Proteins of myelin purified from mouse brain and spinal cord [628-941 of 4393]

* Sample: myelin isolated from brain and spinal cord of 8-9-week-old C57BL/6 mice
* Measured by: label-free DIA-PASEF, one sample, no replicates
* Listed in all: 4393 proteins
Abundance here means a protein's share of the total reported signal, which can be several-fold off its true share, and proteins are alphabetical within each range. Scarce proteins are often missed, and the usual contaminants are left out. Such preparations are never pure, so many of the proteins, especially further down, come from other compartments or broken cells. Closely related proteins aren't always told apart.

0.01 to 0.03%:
* Aars1 Alanine--tRNA ligase, cytoplasmic; annotated in: cytoplasm and nucleus
* Abcb9 ABC-type oligopeptide transporter ABCB9; annotated in: lysosome
* Abi1 Abl interactor 1; annotated in: cytoplasm and nucleus
* Acsl1 Long-chain-fatty-acid--CoA ligase 1; annotated in: mitochondrion and peroxisome
* Acsl6 Long-chain-fatty-acid--CoA ligase 6; annotated in: mitochondrion and peroxisome
* Acta1 Actin, alpha skeletal muscle; annotated in: cytoplasm and cytoskeleton
* Actn1 Alpha-actinin-1; annotated in: cytoplasm and cytoskeleton
* Actr3 Actin-related protein 3; annotated in: cytoplasm and cytoskeleton
* Acyp1 Acylphosphatase-1
* Adam10 Disintegrin and metalloproteinase domain-containing protein 10; annotated in: cell membrane and Golgi
* Adam11 Disintegrin and metalloproteinase domain-containing protein 11; annotated in: presynaptic cell membrane and perikaryon
* Add3 Gamma-adducin; annotated in: cytoplasm and cytoskeleton
* Adh5 Alcohol dehydrogenase class-3; annotated in: cytoplasm
* Afg3l2 Mitochondrial inner membrane m-AAA protease component AFG3L2; annotated in: mitochondrion
* Agrn Agrin; annotated in: synapse and cell membrane
* Aifm1 Apoptosis-inducing factor 1, mitochondrial; annotated in: mitochondrion and cytoplasm
* Akap12 A-kinase anchor protein 12; annotated in: cytoplasm and cytoskeleton
* Akr1b1 Aldo-keto reductase family 1 member B1; annotated in: cytoplasm
* Alcam CD166 antigen; annotated in: cell membrane and cell projection
* Aldh3a2 Aldehyde dehydrogenase family 3 member A2; annotated in: membrane and microsome membrane
* Ank1 Ankyrin-1; annotated in: cytoplasm and cytoskeleton
* Ank3 Ankyrin-3; annotated in: cytoplasm and cytoskeleton
* Anxa7 Annexin A7
* Aoc3 Amine oxidase [copper-containing] 3; annotated in: cell membrane
* Ap1m1 AP-1 complex subunit mu-1; annotated in: Golgi and cytoplasmic vesicle
* Ap2a2 AP-2 complex subunit alpha-2; annotated in: cell membrane and membrane
* Ap2m1 AP-2 complex subunit mu; annotated in: cell membrane and membrane
* Aplp1 Amyloid beta precursor like protein 1; annotated in: cell membrane and cytoplasm
* Appl2 DCC-interacting protein 13-beta; annotated in: early endosome membrane and nucleus
* Arhgap23 Rho GTPase-activating protein 23
* Arhgap35 Rho GTPase-activating protein 35; annotated in: cytoplasm and cytoskeleton
* Arl4c ADP-ribosylation factor-like protein 4C; annotated in: cell projection and filopodium
* Arpc2 Actin-related protein 2/3 complex subunit 2; annotated in: cytoplasm and cytoskeleton
* Arpc4 Actin-related protein 2/3 complex subunit 4; annotated in: cytoplasm and cytoskeleton
* Asah1 Acid ceramidase; annotated in: lysosome and secreted
* Aspa Aspartoacylase; annotated in: cytoplasm and nucleus
* Atp5if1 ATPase inhibitor, mitochondrial; annotated in: mitochondrion
* Atp5me ATP synthase F(0) complex subunit e, mitochondrial; annotated in: mitochondrion
* Atp6v1d V-type proton ATPase subunit D; annotated in: membrane and cytoplasmic vesicle
* Atp8a1 Phospholipid-transporting ATPase IA; annotated in: cytoplasmic vesicle and secretory vesicle
* Bag5 BAG family molecular chaperone regulator 5
* Bag6 Large proline-rich protein BAG6; annotated in: cytoplasm and cytosol
* Brox BRO1 domain-containing protein BROX; annotated in: nucleus
* Ca8 Carbonic anhydrase-related protein
* Cab39 Calcium-binding protein 39; annotated in: cytoplasm
* Cacybp Calcyclin-binding protein; annotated in: nucleus and cytoplasm
* Capn5 Calpain-5
* Cavin1 Caveolae-associated protein 1; annotated in: membrane and caveola
* Cc2d1b Coiled-coil and C2 domain-containing protein 1B; annotated in: nucleus
* Ccnyl1 Cyclin-Y-like protein 1; annotated in: cell membrane
* Cct2 T-complex protein 1 subunit beta; annotated in: cytoplasm
* Cct3 T-complex protein 1 subunit gamma; annotated in: cytoplasm
* Cct4 T-complex protein 1 subunit delta; annotated in: cytoplasm and melanosome
* Cct8 T-complex protein 1 subunit theta; annotated in: cytoplasm and cytoskeleton
* Cd200 OX-2 membrane glycoprotein; annotated in: cell membrane
* Cd47 Leukocyte surface antigen CD47; annotated in: cell membrane
* Cdc42ep1 Cdc42 effector protein 1; annotated in: endomembrane system and cytoplasm
* Cdh2 Cadherin-2; annotated in: cell membrane and sarcolemma
* Cept1 Choline/ethanolaminephosphotransferase 1; annotated in: endoplasmic reticulum and nucleus
* Chl1 Neural cell adhesion molecule L1-like protein; annotated in: cell membrane and secreted
* Chmp4b Charged multivesicular body protein 4b; annotated in: cytoplasm and cytosol
* Ckap5 Cytoskeleton-associated protein 5; annotated in: cytoplasm and cytoskeleton
* Clstn3 Calsyntenin-3; annotated in: postsynaptic cell membrane and endoplasmic reticulum
* Cnksr2 Connector enhancer of kinase suppressor of ras 2; annotated in: cytoplasm and membrane
* Cnnm1 Metal transporter CNNM1; annotated in: cell membrane
* Cops5 COP9 signalosome complex subunit 5; annotated in: cytoplasm and cytosol
* Coro1c Coronin-1C; annotated in: cell membrane and cell projection
* Cox5a Cytochrome c oxidase subunit 5A, mitochondrial; annotated in: mitochondrion
* Cox7a2 Cytochrome c oxidase subunit 7A2, mitochondrial; annotated in: mitochondrion
* Cox7b Cytochrome c oxidase subunit 7B, mitochondrial; annotated in: mitochondrion
* Ctnna2 Catenin alpha-2; annotated in: cell membrane and cytoplasm
* Ctnnd1 Catenin delta-1; annotated in: cell junction and adherens junction
* Cul4b Cullin-4B; annotated in: cytoplasm and nucleus
* Cyb5r3 NADH-cytochrome b5 reductase 3; annotated in: endoplasmic reticulum and mitochondrion
* Dbi Acyl-CoA-binding protein; annotated in: endoplasmic reticulum and Golgi
* Dctn1 Dynactin subunit 1; annotated in: cytoplasm and cytoskeleton
* Ddah2 Putative hydrolase DDAH2; annotated in: cytoplasm and mitochondrion
* Ddx3y ATP-dependent RNA helicase DDX3Y; annotated in: cytoplasm and nucleus
* Dip2b Disco-interacting protein 2 homolog B; annotated in: cell projection and dendrite
* Dlg4 Disks large homolog 4; annotated in: cell membrane and postsynaptic density
* Dnm1l Dynamin-1-like protein; annotated in: cytoplasm and cytosol
* Dnm2 Dynamin-2; annotated in: cytoplasm and cytoskeleton
* Dock9 Dedicator of cytokinesis protein 9; annotated in: endomembrane system
* Dpm1 Dolichol-phosphate mannosyltransferase subunit 1; annotated in: endoplasmic reticulum
* Dpp3 Dipeptidyl peptidase 3; annotated in: cytoplasm and cytosol
* Dpp6 A-type potassium channel modulatory protein DPP6; annotated in: cell membrane
* Dtx3 Probable E3 ubiquitin-protein ligase DTX3; annotated in: cytoplasm
* Ehd4 EH domain-containing protein 4; annotated in: early endosome membrane and recycling endosome membrane
* Eif5a Eukaryotic translation initiation factor 5A-1; annotated in: cytoplasm and nucleus
* Eif5b Eukaryotic translation initiation factor 5B; annotated in: cytoplasm
* Eml1 Echinoderm microtubule-associated protein-like 1; annotated in: cytoplasm and perinuclear region
* Erp29 Endoplasmic reticulum resident protein 29; annotated in: endoplasmic reticulum and melanosome
* Etfb Electron transfer flavoprotein subunit beta; annotated in: mitochondrion
* Exoc2 Exocyst complex component 2; annotated in: midbody and midbody ring
* Exoc6 Exocyst complex component 6; annotated in: cytoplasm and perinuclear region
* F8a1 40-kDa huntingtin-associated protein; annotated in: cytoplasm and nucleus
* Fah Fumarylacetoacetase
* Fech Ferrochelatase, mitochondrial; annotated in: mitochondrion
* Fga Fibrinogen alpha chain; annotated in: secreted
* Flna Filamin-A; annotated in: cytoplasm and cell cortex
* Flot1 Flotillin-1; annotated in: cell membrane and endosome
* Fmnl2 Formin-like protein 2
* Frmd8 FERM domain-containing protein 8; annotated in: cytoplasm and cytosol
* Fundc2 FUN14 domain-containing protein 2; annotated in: mitochondrion and nucleus
* Ganab Neutral alpha-glucosidase AB; annotated in: endoplasmic reticulum and Golgi
* Gars1 Glycine--tRNA ligase; annotated in: cytoplasm and mitochondrion
* Gjb1 Gap junction beta-1 protein; annotated in: cell membrane and cell junction
* Glod4 Glyoxalase domain-containing protein 4; annotated in: mitochondrion
* Gls Glutaminase kidney isoform, mitochondrial; annotated in: mitochondrion and cytoplasm
* Gltp Glycolipid transfer protein; annotated in: cytoplasm
* Gmppa Mannose-1-phosphate guanylyltransferase regulatory subunit alpha; annotated in: cytoplasm
* Gng7 Guanine nucleotide-binding protein G(I)/G(S)/G(O) subunit gamma-7; annotated in: cell membrane
* Gpr37l1 G-protein coupled receptor 37-like 1; annotated in: cell membrane and cell projection
* Gss Glutathione synthetase
* Guf1 Translation factor Guf1, mitochondrial; annotated in: mitochondrion
* Hacd3 Very-long-chain (3R)-3-hydroxyacyl-CoA dehydratase 3; annotated in: endoplasmic reticulum
* Hadha Trifunctional enzyme subunit alpha, mitochondrial; annotated in: mitochondrion
* Hdac11 Histone deacetylase 11; annotated in: nucleus
* Hibadh 3-hydroxyisobutyrate dehydrogenase, mitochondrial; annotated in: mitochondrion
* Hmgb1 High mobility group protein B1; annotated in: nucleus and cytoplasm
* Hnrnpa2b1 Heterogeneous nuclear ribonucleoproteins A2/B1; annotated in: nucleus and nucleoplasm
* Hnrnpu Heterogeneous nuclear ribonucleoprotein U; annotated in: nucleus and chromosome
* Hprt1 Hypoxanthine-guanine phosphoribosyltransferase; annotated in: cytoplasm
* Hras GTPase HRas; annotated in: cell membrane and Golgi
* Hsd17b10 3-hydroxyacyl-CoA dehydrogenase type-2; annotated in: mitochondrion
* Hsd17b11 Estradiol 17-beta-dehydrogenase 11; annotated in: endoplasmic reticulum and lipid droplet
* Hsd17b12 Very-long-chain 3-oxoacyl-CoA reductase; annotated in: endoplasmic reticulum
* Hspa2 Heat shock-related 70 kDa protein 2; annotated in: cytoplasm and cytoskeleton
* Hspe1 10 kDa heat shock protein, mitochondrial; annotated in: mitochondrion
* Hspg2 Basement membrane-specific heparan sulfate proteoglycan core protein; annotated in: secreted and extracellular space
* Iars2 Isoleucine--tRNA ligase, mitochondrial; annotated in: mitochondrion
* Idh2 Isocitrate dehydrogenase [NADP], mitochondrial; annotated in: mitochondrion
* Inpp5a Inositol polyphosphate-5-phosphatase A; annotated in: cell membrane and cell projection
* Isca2 Iron-sulfur cluster assembly 2 homolog, mitochondrial; annotated in: mitochondrion
* Kif1a Kinesin-like protein KIF1A; annotated in: cytoplasm and cytoskeleton
* Kif2a Kinesin-like protein KIF2A; annotated in: cytoplasm and cytoskeleton
* Kif5b Kinesin-1 heavy chain; annotated in: cytoplasm and cytoskeleton
* Klc1 Kinesin light chain 1; annotated in: cell projection and growth cone
* Kpnb1 Importin subunit beta-1; annotated in: cytoplasm and nucleus
* Krt8 Keratin, type II cytoskeletal 8; annotated in: cytoplasm and nucleus
* Lamb2 Laminin subunit beta-2; annotated in: secreted and extracellular space
* Lamc1 Laminin subunit gamma-1; annotated in: secreted and extracellular space
* Lamp2 Lysosome-associated membrane glycoprotein 2; annotated in: lysosome and endosome membrane
* Lap3 Cytosol aminopeptidase; annotated in: cytoplasm
* Lars1 Leucine--tRNA ligase, cytoplasmic; annotated in: cytoplasm
* Ldha L-lactate dehydrogenase A chain; annotated in: cytoplasm
* Letm1 Mitochondrial proton/calcium exchanger protein; annotated in: mitochondrion
* Lgi1 Leucine-rich glioma-inactivated protein 1; annotated in: secreted and synapse
* Lin7a Protein lin-7 homolog A; annotated in: cell membrane and basolateral cell membrane
* Lmna Prelamin-A/C; annotated in: nucleus and nucleoplasm
* Lonp1 Lon protease homolog, mitochondrial; annotated in: mitochondrion
* Lrrc8a Volume-regulated anion channel subunit LRRC8A; annotated in: cell membrane and lysosome
* Lrrfip2 Leucine-rich repeat flightless-interacting protein 2
* Map1lc3b Microtubule-associated protein 1 light chain 3 beta; annotated in: cytoplasmic vesicle and autophagosome membrane
* Map2 Microtubule-associated protein 2; annotated in: cytoplasm and cytoskeleton
* Mapk1 Mitogen-activated protein kinase 1; annotated in: cytoplasm and cytoskeleton
* Mapk3 Mitogen-activated protein kinase 3; annotated in: cytoplasm and nucleus
* Mapre1 Microtubule-associated protein RP/EB family member 1; annotated in: cytoplasm and cytoskeleton
* Mapre2 Microtubule-associated protein RP/EB family member 2; annotated in: cytoplasm and cytoskeleton
* Mapre3 Microtubule-associated protein RP/EB family member 3; annotated in: cytoplasm and cytoskeleton
* Mapt Microtubule-associated protein tau; annotated in: cytoplasm and cytosol
* Marcksl1 MARCKS-related protein; annotated in: cytoplasm and cytoskeleton
* Mcam Cell surface glycoprotein MUC18; annotated in: membrane
* Mff Mitochondrial fission factor; annotated in: mitochondrion and peroxisome
* Mia3 Transport and Golgi organization protein 1 homolog; annotated in: endoplasmic reticulum
* Mpp2 MAGUK p55 subfamily member 2; annotated in: cell projection and dendrite
* Mras Ras-related protein M-Ras; annotated in: cell membrane
* Mrps30 Large ribosomal subunit protein mL65; annotated in: mitochondrion
* Mthfd1 C-1-tetrahydrofolate synthase, cytoplasmic; annotated in: cytoplasm
* Mtmr2 Phosphatidylinositol-3,5-bisphosphate 3-phosphatase MTMR2; annotated in: cytoplasm and early endosome membrane
* Mtnd5 NADH-ubiquinone oxidoreductase chain 5; annotated in: mitochondrion
* Mtor Serine/threonine-protein kinase mTOR; annotated in: lysosome and endoplasmic reticulum
* Mtx3 Metaxin
* Mvp Major vault protein; annotated in: cytoplasm and nucleus
* Myl12b Myosin regulatory light chain 12B
* Myo18a Unconventional myosin-XVIIIa; annotated in: Golgi and cytoplasm
* Myo1e Unconventional myosin-Ie; annotated in: cytoplasm and cell junction
* Nap1l1 Nucleosome assembly protein 1-like 1; annotated in: nucleus and cytoplasm
* Naxe NAD(P)H-hydrate epimerase; annotated in: mitochondrion and secreted
* Ncam2 Neural cell adhesion molecule 2; annotated in: cell membrane
* Ncdn Neurochondrin; annotated in: cytoplasm and cytosol
* Nckipsd NCK-interacting protein with SH3 domain; annotated in: nucleus
* Ndufa3 NADH dehydrogenase [ubiquinone] 1 alpha subcomplex subunit 3; annotated in: mitochondrion
* Nek7 Serine/threonine-protein kinase Nek7; annotated in: nucleus and cytoplasm
* Nipal4 Magnesium transporter NIPA4; annotated in: cell membrane
* Npepps Puromycin-sensitive aminopeptidase; annotated in: cytoplasm and cytosol
* Nsfl1c NSFL1 cofactor p47; annotated in: nucleus and Golgi
* Nudt3 Diphosphoinositol polyphosphate phosphohydrolase 1; annotated in: cytoplasm and nucleus
* Ociad1 OCIA domain-containing protein 1; annotated in: endosome
* Omg Oligodendrocyte-myelin glycoprotein; annotated in: cell membrane
* Osbpl1a Oxysterol-binding protein-related protein 1; annotated in: late endosome
* Oxct1 Succinyl-CoA:3-ketoacid coenzyme A transferase 1, mitochondrial; annotated in: mitochondrion
* Pacsin2 Protein kinase C and casein kinase substrate in neurons protein 2; annotated in: cytoplasm and cytoskeleton
* Pafah1b1 Platelet-activating factor acetylhydrolase IB subunit beta; annotated in: cytoplasm and cytoskeleton
* Paics Bifunctional phosphoribosylaminoimidazole carboxylase/phosphoribosylaminoimidazole succinocarboxamide synthetase
* Pcbp1 Poly(rC)-binding protein 1; annotated in: nucleus and cytoplasm
* Pclo Protein piccolo; annotated in: presynaptic active zone
* Pcyt1b Choline-phosphate cytidylyltransferase B; annotated in: endoplasmic reticulum and cytoplasm
* Pdcd6 Programmed cell death protein 6; annotated in: endoplasmic reticulum and cytoplasmic vesicle
* Pdia4 Protein disulfide-isomerase A4; annotated in: endoplasmic reticulum and melanosome
* Pdk3 [Pyruvate dehydrogenase (acetyl-transferring)] kinase isozyme 3, mitochondrial; annotated in: mitochondrion
* Pfkl ATP-dependent 6-phosphofructokinase, liver type; annotated in: cytoplasm
* Pfn2 Profilin-2; annotated in: cytoplasm and cytoskeleton
* Phyhipl Phytanoyl-CoA hydroxylase-interacting protein-like
* Pitpna Phosphatidylinositol transfer protein alpha isoform; annotated in: cytoplasm and nucleus
* Pla2g7 Platelet-activating factor acetylhydrolase; annotated in: secreted and extracellular space
* Plcb1 1-phosphatidylinositol 4,5-bisphosphate phosphodiesterase beta-1; annotated in: nucleus and cytoplasm
* Plcb3 1-phosphatidylinositol 4,5-bisphosphate phosphodiesterase beta-3; annotated in: cytoplasm and membrane
* Plcb4 1-phosphatidylinositol 4,5-bisphosphate phosphodiesterase
* Plcl1 Inactive phospholipase C-like protein 1; annotated in: cytoplasm
* Plcl2 Inactive phospholipase C-like protein 2; annotated in: cytoplasm
* Pls1 Plastin-1; annotated in: cytoplasm and cell projection
* Ppp1r14a Protein phosphatase 1 regulatory subunit 14A; annotated in: cytoplasm
* Ppp3ca Protein phosphatase 3 catalytic subunit alpha; annotated in: cytoplasm and cell membrane
* Praf2 PRA1 family protein 2; annotated in: endosome membrane
* Prkacb cAMP-dependent protein kinase catalytic subunit beta; annotated in: cytoplasm and cell membrane
* Prkar1a cAMP-dependent protein kinase type I-alpha regulatory subunit; annotated in: cell membrane
* Prkca Protein kinase C alpha type; annotated in: cytoplasm and cell membrane
* Prkcb Protein kinase C beta type; annotated in: cytoplasm and nucleus
* Prom1 Prominin-1; annotated in: apical cell membrane and cell projection
* Prph Peripherin; annotated in: cytoplasm and cytoskeleton
* Psma7 Proteasome subunit alpha type-7; annotated in: cytoplasm and nucleus
* Psmc3 26S proteasome regulatory subunit 6A; annotated in: cytoplasm and nucleus
* Ptpa Serine/threonine-protein phosphatase 2A activator; annotated in: cytoplasm and nucleus
* Ptpdc1 Protein tyrosine phosphatase domain-containing protein 1
* Ptpn1 Tyrosine-protein phosphatase non-receptor type 1; annotated in: endoplasmic reticulum
* Ptprz1 Receptor-type tyrosine-protein phosphatase zeta; annotated in: cell membrane and secreted
* Pygm Glycogen phosphorylase, muscle form
* Rab18 Ras-related protein Rab-18; annotated in: endoplasmic reticulum and Golgi
* Rab21 Ras-related protein Rab-21; annotated in: endoplasmic reticulum and Golgi
* Rab3c Ras-related protein Rab-3C; annotated in: cell membrane
* Rab3gap2 Rab3 GTPase-activating protein non-catalytic subunit; annotated in: cytoplasm and endoplasmic reticulum
* Rab4a Ras-related protein Rab-4A; annotated in: membrane and cytoplasm
* Rab5a Ras-related protein Rab-5A; annotated in: cell membrane and early endosome membrane
* Rab9b Ras-related protein Rab-9B; annotated in: cell membrane and cytoplasmic vesicle
* Ran GTP-binding nuclear protein Ran; annotated in: nucleus and cytoplasm
* Rap1gds1 Rap1 GTPase-GDP dissociation stimulator 1; annotated in: cytoplasm and cytosol
* Rasa3 Ras GTPase-activating protein 3
* Rasal1 RasGAP-activating-like protein 1
* Rcn2 Reticulocalbin-2; annotated in: endoplasmic reticulum
* Rffl E3 ubiquitin-protein ligase rififylin; annotated in: cytoplasm and cytosol
* Rhot2 Mitochondrial Rho GTPase 2; annotated in: mitochondrion
* Rph3a Rabphilin-3A; annotated in: cytoplasmic vesicle and secretory vesicle
* Rpl27a Large ribosomal subunit protein uL15; annotated in: cytoplasm
* Rpl31 Large ribosomal subunit protein eL31; annotated in: cytoplasm
* Rpl7 Large ribosomal subunit protein uL30; annotated in: cytoplasm
* Rpl7a Large ribosomal subunit protein eL8; annotated in: cytoplasm
* Rpl8 Large ribosomal subunit protein uL2; annotated in: cytoplasm
* Rpn1 Dolichyl-diphosphooligosaccharide--protein glycosyltransferase subunit 1; annotated in: endoplasmic reticulum
* Rps13 Small ribosomal subunit protein uS15; annotated in: cytoplasm and nucleus
* Rps16 Small ribosomal subunit protein uS9; annotated in: cytoplasm and nucleus
* Rps18 Small ribosomal subunit protein uS13; annotated in: cytoplasm
* Rps20 Small ribosomal subunit protein uS10; annotated in: cytoplasm
* Rps7 Small ribosomal subunit protein eS7; annotated in: cytoplasm and cytoskeleton
* Rps9 Small ribosomal subunit protein uS4; annotated in: cytoplasm and nucleus
* Rpsa Small ribosomal subunit protein uS2; annotated in: cell membrane and cytoplasm
* Rras2 Ras-related protein R-Ras2; annotated in: cell membrane and Golgi
* Sacm1l Phosphatidylinositol-3-phosphatase SAC1; annotated in: endoplasmic reticulum and Golgi
* Sacs Sacsin; annotated in: cytoplasm
* Scarb2 Lysosome membrane protein 2; annotated in: lysosome
* Sccpdh Saccharopine dehydrogenase-like oxidoreductase
* Scrn1 Secernin-1; annotated in: cytoplasm
* Sdcbp Syntenin-1; annotated in: cell junction and focal adhesion
* Sdhd Succinate dehydrogenase [ubiquinone] cytochrome b small subunit, mitochondrial; annotated in: mitochondrion
* Sec24a Protein transport protein Sec24A; annotated in: cytoplasmic vesicle and copii-coated vesicle membrane
* Septin11 Septin-11; annotated in: cytoplasm and cytoskeleton
* Serpinb9 Leukocyte elastase inhibitor
* Sh3bgrl3 SH3 domain-binding glutamic acid-rich-like protein 3; annotated in: cytoplasm and cytosol
* Shisa4 Protein shisa-4; annotated in: membrane
* Slc1a6 Excitatory amino acid transporter 4; annotated in: cell membrane
* Slc25a1 Tricarboxylate transport protein, mitochondrial; annotated in: mitochondrion
* Slc25a22 Mitochondrial glutamate carrier 1; annotated in: mitochondrion
* Slc25a25 Mitochondrial adenyl nucleotide antiporter SLC25A25; annotated in: mitochondrion
* Slc6a11 Sodium- and chloride-dependent GABA transporter 3; annotated in: cell membrane
* Slc6a5 Sodium- and chloride-dependent glycine transporter 2; annotated in: cell membrane
* Snap23 Synaptosomal-associated protein 23; annotated in: cell membrane and synapse
* Snap91 Clathrin coat assembly protein AP180; annotated in: cell membrane and membrane
* Snca Alpha-synuclein; annotated in: cytoplasm and membrane
* Src Proto-oncogene tyrosine-protein kinase Src; annotated in: cell membrane and mitochondrion
* Srgap3 SLIT-ROBO Rho GTPase-activating protein 3
* St13 Hsc70-interacting protein; annotated in: cytoplasm
* Stk39 STE20/SPS1-related proline-alanine-rich protein kinase; annotated in: cytoplasm and nucleus
* Stoml2 Stomatin-like protein 2, mitochondrial; annotated in: cell membrane and mitochondrion
* Stx12 Syntaxin-12; annotated in: endosome membrane and Golgi
* Stxbp3 Syntaxin-binding protein 3; annotated in: cytoplasm and cytosol
* Stxbp6 Syntaxin-binding protein 6; annotated in: cytoplasm and membrane
* Sv2a Synaptic vesicle glycoprotein 2A; annotated in: presynapse and cytoplasmic vesicle
* Syngr3 Synaptogyrin-3; annotated in: cytoplasmic vesicle and secretory vesicle
* Taldo1 Transaldolase; annotated in: nucleus and cytoplasm
* Tbc1d10b TBC1 domain family member 10B; annotated in: cytoplasm
* Tcp1 T-complex protein 1 subunit alpha; annotated in: cytoplasm and cytosol
* Tecr Very-long-chain enoyl-CoA reductase; annotated in: endoplasmic reticulum
* Tjp2 Tight junction protein 2; annotated in: cell junction and adherens junction
* Tln1 Talin-1; annotated in: cell projection and ruffle membrane
* Tmed9 Transmembrane emp24 domain-containing protein 9; annotated in: endoplasmic reticulum and Golgi
* Tmod2 Tropomodulin-2; annotated in: cytoplasm and cytoskeleton
* Tmx3 Protein disulfide-isomerase TMX3; annotated in: endoplasmic reticulum
* Tollip Toll-interacting protein; annotated in: cytoplasm and endosome
* Tprg1l Tumor protein p63-regulated gene 1-like protein; annotated in: cytoplasmic vesicle and secretory vesicle
* Tpt1 Translationally-controlled tumor protein; annotated in: cytoplasm
* Trim2 Tripartite motif-containing protein 2; annotated in: cytoplasm
* Trpv2 Transient receptor potential cation channel subfamily V member 2; annotated in: cell membrane and cytoplasm
* Ttc39b Tetratricopeptide repeat protein 39B
* Ttyh1 Protein tweety homolog 1; annotated in: cell membrane
* Ube2l3 Ubiquitin-conjugating enzyme E2 L3; annotated in: nucleus and cytoplasm
* Ube2v1 Ubiquitin-conjugating enzyme E2 variant 1; annotated in: nucleus
* Uggt1 UDP-glucose:glycoprotein glucosyltransferase 1; annotated in: endoplasmic reticulum
* Usp5 Ubiquitin carboxyl-terminal hydrolase 5; annotated in: cytoplasm and stress granule
* Usp9x Ubiquitin carboxyl-terminal hydrolase 9X; annotated in: cytoplasm and cytosol
* Vcpip1 Deubiquitinating protein VCPIP1; annotated in: nucleus and cytoplasm
* Vps35 Vacuolar protein sorting-associated protein 35; annotated in: cytoplasm and membrane
* Vps4a Vacuolar protein sorting-associated protein 4A; annotated in: late endosome membrane and midbody
* Wars1 Tryptophan--tRNA ligase, cytoplasmic; annotated in: cytoplasm
* Washc5 WASH complex subunit 5; annotated in: cytoplasm and cytosol